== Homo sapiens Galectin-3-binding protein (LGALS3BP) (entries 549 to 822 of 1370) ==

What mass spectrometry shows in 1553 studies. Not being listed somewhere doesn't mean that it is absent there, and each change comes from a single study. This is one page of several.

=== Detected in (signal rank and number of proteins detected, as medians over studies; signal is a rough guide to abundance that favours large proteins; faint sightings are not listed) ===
- K029A cells: #2100 of 6600 (1 study)
- SK-OV-3 cells: #1700 of 4400 (4 studies, 990 to 1900)
- BPH1 cells: #1000 of 1600 (1 study)
- mobilized peripheral blood CD34+ cells: #2300 of 8300 (1 study)
- pelvis bone marrow: #1900 of 5500 (1 study)
- podocytes: #1300 of 2700 (2 studies)
- HSMM-C3 cells: #1700 of 4100 (1 study)
- fibroblastic foci: #1300 of 2700 (1 study)
- CA1 region of hippocampus: #1900 of 5300 (1 study)
- teratoma: #1500 of 3400 (1 study)
- SK-N-BE(2) cells (Homo sapiens with Human alphaherpesvirus 3): #1900 of 5600 (1 study)
- blood: #1200 of 2200 (2 studies, 310 to 2100)
- nasal mucosa: #1600 of 4000 (1 study)
- cytotrophoblast progenitor cells: #1400 of 2900 (1 study)
- ERα-CALUX cells: #1800 of 4700 (1 study)
- premotor cortex: #1600 of 3700 (1 study)
- HepaRG cells: #1300 of 2300 (2 studies)
- vertebra bone marrow: #2000 of 5400 (1 study)
- kidney organoids: #1700 of 3800 (2 studies, 1200 to 2200)
- microglia: #2300 of 7200 (1 study)
- olfactory bulb: #1500 of 3000 (2 studies, 1400 to 1600)
- activated CD4+ T cells: #1600 of 3400 (1 study)
- HFF-1 cells (Homo sapiens with Human betaherpesvirus 5): #1900 of 5100 (1 study)
- neuroblastoma cells: #1700 of 3800 (1 study)
- A549 cells (Homo sapiens with Influenza A virus): #2600 of 8600 (3 studies, 670 to 3100)
- U2OS cells: #2000 of 5400 (17 studies, middle half 1300 to 2400)
- dental plaque (microbial community with Homo sapiens): #1400 of 2500 (1 study)
- Jurkat cells: #2200 of 6300 (10 studies, middle half 2100 to 2500)
- cerebellum: #1700 of 3700 (3 studies, 1400 to 2300)
- hippocampus: #1800 of 4200 (3 studies, 1400 to 2000)
- MDA-MB-231-LM2 cells: #2100 of 5600 (1 study)
- myotubes: #1700 of 3700 (2 studies, 1500 to 1900)
- sensorimotor cortex: #1600 of 3200 (1 study)
- iPSC-derived endothelial cells: #2400 of 6700 (1 study)
- bone marrow mesenchymal stem cells: #2200 of 5500 (2 studies, 520 to 3800)
- neutrophils: #1800 of 3900 (2 studies, 1300 to 2300)
- osteoblasts: #2400 of 7100 (1 study)
- perirhinal cortex: #2000 of 4900 (1 study)
- SUIT-2 cells: #1500 of 2500 (1 study)
- hepatocyte spheroids: #1600 of 3200 (3 studies, 680 to 1700)
- diffuse intrinsic pontine glioma cells: #1500 of 2600 (1 study)
- urothelial cells: #2500 of 7500 (1 study)
- glioblastoma tumor: #1600 of 3100 (1 study)
- T cells: #1800 of 3700 (2 studies, 1100 to 2500)
- HT-1080 cells: #2100 of 5000 (5 studies, 1400 to 2100)
- LN-229 cells: #1600 of 2900 (1 study)
- skeletal muscle myotubes: #1700 of 3400 (2 studies, 1400 to 2000)
- SK-MEL-239 cells: #2000 of 4700 (1 study)
- urothelial cells (Homo sapiens with BK polyomavirus): #2600 of 7500 (1 study)
- pancreatic stellate cells: #2000 of 4200 (1 study)
- Huh7 cells (Homo sapiens with Severe acute respiratory syndrome coronavirus 2): #2400 of 5900 (2 studies, 1400 to 3300)
- hESC-derived organoids: #2600 of 7200 (1 study)
- adipose-derived stem cells: #1700 of 3100 (1 study)
- PC-3 cells: #2400 of 5800 (8 studies, middle half 940 to 3100)
- renal proximal tubular epithelial cells: #2700 of 7500 (1 study)
- monocytes: #1700 of 3000 (1 study)
- BxPC-3 cells: #1800 of 3300 (3 studies, 830 to 1800)
- TEX cells: #2600 of 6800 (1 study)
- Mast97 cells: #3000 of 8700 (1 study)
- placental villi (Homo sapiens with Zika virus): #1800 of 3200 (1 study)
- induced pluripotent stem cells: #2800 of 7700 (15 studies, middle half 1700 to 3400)
- RD cells (Homo sapiens with Enterovirus A71): #1600 of 2600 (1 study)
- liver sinusoidal endothelial cells: #2700 of 6800 (1 study)
- renal proximal tubular epithelial cells (Homo sapiens with BK polyomavirus): #2800 of 7500 (1 study)
- CD34+ bone marrow cells: #2100 of 4100 (1 study)
- myoblasts (Homo sapiens with Zika virus): #1900 of 3300 (1 study)
- temporal lobe: #2100 of 3800 (1 study)
- BT-549 cells: #2300 of 4800 (1 study)
- placental villi: #1900 of 3200 (1 study)
- A2780 cells: #2900 of 7300 (3 studies, 2800 to 4800)
- entorhinal cortex: #2400 of 4800 (1 study)
- OVCAR-8 cells: #2700 of 6300 (2 studies)
- neural progenitor cells: #2100 of 3900 (2 studies, 1000 to 3300)
- skin fibroblasts: #2200 of 4300 (4 studies, 1400 to 2600)
- HFF-1 cells (Homo sapiens with Monkeypox virus): #1900 of 3000 (1 study)
- middle temporal gyrus: #1900 of 3200 (1 study)
- peripheral blood mononuclear cells: #2700 of 6300 (3 studies, 2300 to 4100)
- cancer cell lines: #2800 of 6900 (2 studies, 1700 to 4000)
- blood neutrophils: #2200 of 4000 (6 studies, 840 to 3200)
- mesenchymal stem cells: #2400 of 4800 (4 studies, 1000 to 4200)
- synovial fibroblasts: #2700 of 6000 (1 study)
- iPSC-derived cortical neurons: #2600 of 5500 (2 studies, 1900 to 3200)
- NCI-H1650 cells: #2000 of 3300 (1 study)
- muscle-tendon tissue: #1900 of 3000 (1 study)
- induced hepatocytes: #2700 of 5900 (1 study)
- dental pulp stem cells: #2300 of 4400 (1 study)
- hCMEC/D3 cells: #2600 of 5500 (2 studies, 460 to 4700)
- THP-1 cells: #2800 of 6200 (6 studies, 1500 to 4500)
- myoblasts: #2100 of 3400 (1 study)
- MAST109 cells: #3300 of 8700 (1 study)
- fibroblasts: #3000 of 7200 (2 studies, 1700 to 4400)
- SQ20B cells: #2000 of 3200 (1 study)
- KCNR cells: #3300 of 8700 (1 study)
- CD4+CCR6+ T cells: #2500 of 5000 (1 study)
- UM-UC-3 cells: #2300 of 4100 (2 studies, 1600 to 3000)
- PANC-1 cells: #2900 of 6600 (3 studies, 1100 to 3700)
- embryoid bodies: #3100 of 7200 (1 study)
- A549 cells (Homo sapiens with Severe acute respiratory syndrome coronavirus 2): #2300 of 4100 (4 studies, 1900 to 2500)
- dorsolateral prefrontal cortex: #1900 of 2800 (1 study)
- 451Lu cells: #2300 of 4000 (1 study)
- MO3.13 cells: #2100 of 3200 (1 study)
- cultured cancer cells: #3400 of 8300 (1 study)
- LM2 cells: #3200 of 7400 (1 study)
- PEER cells: #2200 of 3400 (1 study)
- ovarian clear cell carcinoma cells: #2900 of 6100 (1 study)
- pluripotent stem cell-derived neurons: #2400 of 4100 (1 study)
- Hs 578T cells: #2900 of 5600 (2 studies, 2600 to 3100)
- B cells: #2700 of 4900 (2 studies, 1200 to 4200)
- LNCaP cells: #3100 of 6600 (3 studies, 800 to 3700)
- hippocampal graft (Homo sapiens with Mus musculus): #3400 of 7600 (1 study)
- HFFF-TERT fibroblasts (Homo sapiens with Human betaherpesvirus 5): #3500 of 7800 (1 study)
- A549 cells (Homo sapiens with Influenza B virus): #2900 of 5300 (1 study)
- BeWo b30 cells: #2300 of 3400 (1 study)
- ES-2 cells: #2700 of 4800 (1 study)
- iPSC-derived midbrain progenitor cells: #3200 of 6700 (1 study)
- embryonic stem cells: #3300 of 7100 (6 studies, 1200 to 4000)
- BT-474 cells: #3100 of 6100 (3 studies, 2500 to 4000)
- HK-2 cells (Homo sapiens with Severe acute respiratory syndrome coronavirus 2): #2600 of 4300 (1 study)
- osteosarcoma cells: #3400 of 7100 (1 study)
- NLF cells: #2400 of 3600 (1 study)
- fibroblasts (Homo sapiens with Human betaherpesvirus 5): #3300 of 6900 (1 study)
- HEK293A cells: #2700 of 4400 (1 study)
- A549-ACE2 cells: #2900 of 5300 (2 studies, 1500 to 4400)
- MD55A3 cells: #3600 of 7700 (1 study)
- liver endothelial cells: #3800 of 8400 (1 study)
- foreskin fibroblasts: #3200 of 6000 (2 studies, 2100 to 4400)
- soleus muscle: #2800 of 4700 (2 studies, 2300 to 3300)
- dermal fibroblasts: #3200 of 5900 (5 studies, 2400 to 4000)
- HaCaT cells (Homo sapiens with Human alphaherpesvirus 1): #3200 of 5800 (1 study)
- MV4-11 cells: #3500 of 7000 (2 studies, 2800 to 4200)
- A549 cells (Homo sapiens with Human adenovirus C serotype 5): #3200 of 5600 (1 study)
- BT40 cells: #2900 of 4600 (1 study)
- HUVEC: #3600 of 6800 (2 studies, 1800 to 5400)
- NALM-6 cells: #3900 of 8100 (1 study)
- 1BR3-hTERT cells: #3700 of 7400 (1 study)
- OCI-Ly1 cells: #3900 of 7900 (1 study)
- RPTEC/TERT1 cells: #2800 of 4000 (1 study)
- mammary epithelial and breast cancer cell lines: #2900 of 4300 (1 study)
- Huh7 cells: #3800 of 7300 (6 studies, 1600 to 5700)
- H9 embryonic stem cells: #3000 of 4600 (1 study)
- VL-17A cells: #3500 of 6100 (1 study)
- HLE-B3 cells: #3100 of 4600 (1 study)
- EOL-1 cells: #3600 of 5900 (1 study)
- iPSC-derived neuronal cells: #4100 of 7600 (1 study)
- HFF-1 cells: #3700 of 6000 (2 studies, 1900 to 5500)
- neural stem cells: #4400 of 8400 (2 studies, 4000 to 4700)
- MFM223 and MDA-MB-231 cells: #4000 of 6900 (1 study)
- neurons: #3700 of 5800 (1 study)
- double-positive cells: #3700 of 5800 (1 study)
- OV81.2 cells: #4400 of 7200 (1 study)
- CD34+ hematopoietic stem/progenitor cells: #4400 of 7000 (1 study)
- A549-ACE2 cells (Homo sapiens with Severe acute respiratory syndrome coronavirus 2): #4000 of 5700 (1 study)
- KBM-7 cells: #4700 of 7500 (1 study)
- Huh7 cells (Homo sapiens with MERS coronavirus): #4500 of 6900 (1 study)
- Huh7 cells (Homo sapiens with SARS coronavirus): #4500 of 6500 (1 study)
- A549-hACE2 cells: #4700 of 6700 (1 study)
- K562 cells: #5200 of 8100 (1 study)
- 1321N1 cells: #6300 of 11000 (1 study)

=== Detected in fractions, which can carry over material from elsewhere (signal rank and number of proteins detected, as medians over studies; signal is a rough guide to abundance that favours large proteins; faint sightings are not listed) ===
- AGS cells, extracellular vesicles (Homo sapiens with Helicobacter pylori): #1 of 1600 (1 study)
- AGS cells, extracellular vesicles: #1 of 1400 (1 study)
- SK-OV-3 cells, extracellular vesicles: #1 of 1200 (1 study)
- endometrial tumor, extracellular vesicles: #1 of 900 (1 study)
- MIHA cells, extracellular vesicles: #2 of 1800 (1 study)
- A431 cells, culture medium: #2 of 1100 (1 study)
- Expi293F cells, extracellular vesicles: #5 of 2900 (1 study)
- colorectal cancer cell lines, culture medium: #8 of 4100 (1 study)
- ARPE-19 cells, extracellular vesicles: #6 of 1700 (1 study)
- BxPC-3 cells, culture medium: #8 of 2600 (1 study)
- NCI-H358 tumoroids, extracellular matrix extract: #8 of 2500 (1 study)
- HEK293 cells, culture medium: #7 of 1900 (2 studies, 6 to 8)
- 16HBE14o- cells, extracellular vesicles: #5 of 830 (1 study)
- breast fibroblasts, extracellular vesicles: #6 of 1100 (1 study)
- HCC4006 cells, culture medium: #6 of 850 (1 study)
- LN-18 cells, culture medium: #5 of 510 (1 study)
- glioma cells, extracellular vesicles: #7 of 980 (1 study)
- cerebrospinal fluid, extracellular vesicles: #8 of 1300 (1 study)
- RL95-2 cells, extracellular vesicles: #9 of 1400 (1 study)
- nasal epithelial cells, mucus: #17 of 4000 (1 study)
- LoVo cells, extracellular vesicles: #12 of 2000 (1 study)
- AsPC-1 cells, culture medium: #10 of 1300 (1 study)
- mesenchymal stromal cells, extracellular vesicles: #13 of 2200 (1 study)
- pancreatic ductal adenocarcinoma cells, secretome: #16 of 3100 (1 study)
- SUIT-2 cells, culture medium: #13 of 1900 (1 study)
- ASC52telo cells, extracellular vesicles: #19 of 3700 (1 study)
- MHCCLM3 cells, extracellular vesicles: #12 of 1500 (1 study)
- cardiac progenitor cells, extracellular vesicles: #10 of 960 (2 studies, 5 to 15)
- HCT116 cells, culture medium: #16 of 2400 (2 studies, 14 to 18)
- bronchial epithelial cells, mucus: #21 of 4000 (1 study)
- MHCC97L cells, extracellular vesicles: #13 of 1500 (1 study)
- MDA-MB-231 cells, extracellular vesicles: #12 of 1200 (9 studies, middle half 2 to 14)
- U251 cells, culture medium: #5 of 200 (1 study)
- amniotic fluid, extracellular vesicles: #21 of 3400 (3 studies, 5 to 220)
- endothelial cells, extracellular vesicles: #13 of 1100 (1 study)
- cerebral organoids, extracellular vesicles: #14 of 1300 (1 study)
- LS1034 cells, culture medium: #31 of 5700 (1 study)
- SW480 cells, extracellular vesicles: #19 of 2000 (1 study)
- Capan-2 cells, culture medium: #11 of 560 (1 study)
- HCT116 cells, extracellular vesicles: #16 of 1200 (2 studies, 6 to 27)
- HCC4018 cells, culture medium: #18 of 1500 (1 study)
- T98G cells, culture medium: #10 of 450 (1 study)
- AC16 cells, extracellular vesicles: #22 of 2000 (1 study)
- MDA-MB-468 cells, culture medium: #25 of 2400 (1 study)
- SW480 cells, culture medium: #31 of 3700 (2 studies, 22 to 40)
- HNSCC cell lines, culture medium: #29 of 3000 (1 study)
- HPDE H6c7 cells, culture medium: #12 of 510 (1 study)
- MHCC97L cells, culture medium: #18 of 1100 (1 study)
- COLO 205 cells, culture medium: #26 of 2200 (1 study)
- DiFi cells, extracellular nanoparticles: #20 of 1300 (1 study)
- HT-29 cells, extracellular vesicles: #27 of 2300 (1 study)
- LN-229 cells, culture medium: #8 of 200 (1 study)
- HEK293 cells, extracellular vesicles: #16 of 770 (1 study)
- H1975 cells, culture medium: #18 of 920 (2 studies, 12 to 24)
- MDA-MB-231 cells, culture medium: #30 of 2300 (4 studies, 9 to 57)
- adipocytes, culture medium: #26 of 1600 (1 study)
- A549 cells, culture medium: #35 of 2900 (2 studies, 11 to 59)
- iPSC-derived cardiomyocytes, culture medium: #26 of 1500 (1 study)
- pancreatic cancer stem cells, culture medium: #25 of 1400 (1 study)
- milk, extracellular vesicles: #8 of 140 (1 study)
- PANC-1 cells, extracellular vesicles: #36 of 2500 (1 study)
- lung cancer cell lines, culture medium: #46 of 4100 (1 study)
- adipose-derived stem cells, culture medium: #19 of 700 (1 study)
- HaCaT cells, culture medium: #24 of 1100 (3 studies, 13 to 140)
- LNCaP cells, extracellular vesicles: #45 of 3800 (1 study)
- myotubes, culture medium: #37 of 2500 (1 study)
- urine, extracellular vesicles: #24 of 960 (11 studies, middle half 20 to 58)
- COLO 205 cells, extracellular vesicles: #36 of 2100 (1 study)
- glioblastoma cells, culture medium: #38 of 2300 (2 studies, 34 to 43)
- bronchoalveolar lavage fluid, depleted of abundant proteins: #28 of 1200 (2 studies, 6 to 50)
- HPDE cells, culture medium: #36 of 2000 (1 study)
- ascites, extracellular vesicles: #33 of 1600 (2 studies, 29 to 37)
- Man-13 embryonic stem cells, culture medium: #40 of 2300 (1 study)
- vascular smooth muscle cells, extracellular vesicles: #40 of 2300 (2 studies, 31 to 49)
- medulloblastoma cell lines, extracellular vesicles: #12 of 180 (1 study)
- brain microvascular endothelial cells, extracellular vesicles: #35 of 1500 (1 study)
- LAPC-4 cells, extracellular vesicles: #68 of 5600 (1 study)
- stem cells from human exfoliated deciduous teeth, culture medium: #42 of 2100 (1 study)
- iPSC-derived astrocytes, extracellular vesicles (Homo sapiens with JC polyomavirus): #55 of 3600 (1 study)
- adipose-derived mesenchymal stem cells, culture medium: #15 of 270 (1 study)
- pancreatic cancer cells, culture medium: #34 of 1300 (1 study)
- RKO cells, culture medium: #44 of 2200 (1 study)
- HT-29 cells, culture medium: #44 of 2200 (1 study)
- LoVo cells, culture medium: #44 of 2100 (1 study)
- bronchial epithelial cells, apical secretome: #22 of 500 (1 study)
- U-87 MG cells, extracellular vesicles: #15 of 210 (1 study)
- brain microvascular endothelial cells, extracellular vesicles (Homo sapiens with Escherichia coli): #37 of 1200 (1 study)
- dental pulp stem cells, culture medium: #53 of 2300 (1 study)
- iPSC-derived astrocytes, extracellular vesicles: #67 of 3600 (1 study)
- MCF7 cells, extracellular vesicles: #50 of 2000 (3 studies, 1 to 240)
- mesenchymal stem cells, culture medium: #35 of 950 (1 study)
- keratinocytes, culture medium: #42 of 1400 (2 studies, 35 to 50)
- SK-MEL-147 cells, extracellular vesicles: #26 of 500 (1 study)
- IGR37 cells, insoluble secretome fraction: #24 of 420 (1 study)
- hBMSC-TERT cells, culture medium: #16 of 180 (1 study)
- fibroblasts, culture medium: #38 of 970 (2 studies, 13 to 64)
- hTERT-RPE1 cells, culture medium: #29 of 540 (1 study)
- NCI-H2081 cells, culture medium: #48 of 1400 (1 study)
- metastatic melanoma tissue, extracellular vesicles: #99 of 6000 (1 study)
- pancreatic cancer cell lines, culture medium: #70 of 2900 (2 studies, 6 to 130)
- HepG2 cells, culture medium: #44 of 1100 (1 study)
- aorta, anion exchange late peak: #47 of 1200 (1 study)
- aorta, anion exchange early peak: #47 of 1200 (1 study)
- HepaRG cells, culture medium: #22 of 260 (1 study)
- cerebrospinal fluid, bead-enriched fraction: #42 of 880 (1 study)
- pancreatic cells, culture medium: #28 of 370 (1 study)
- RPE-1 cells, culture medium: #31 of 410 (1 study)
- breast adipose tissue, extracellular vesicles: #73 of 2300 (1 study)
- adipose-derived mesenchymal stromal cells, culture medium: #46 of 870 (4 studies, 19 to 82)
- saliva, extracellular vesicles: #40 of 660 (3 studies, 26 to 60)
- bone marrow mesenchymal stromal cells, culture medium: #70 of 1900 (1 study)
- HEK293T cells, extracellular vesicles: #82 of 2300 (4 studies, 3 to 210)
- 3D bone model, culture medium: #81 of 2300 (1 study)
- blood plasma, extracellular vesicles: #46 of 730 (13 studies, middle half 31 to 110)
- HEK293T cells, culture medium: #68 of 1600 (1 study)
- H3255 cells, culture medium: #50 of 840 (1 study)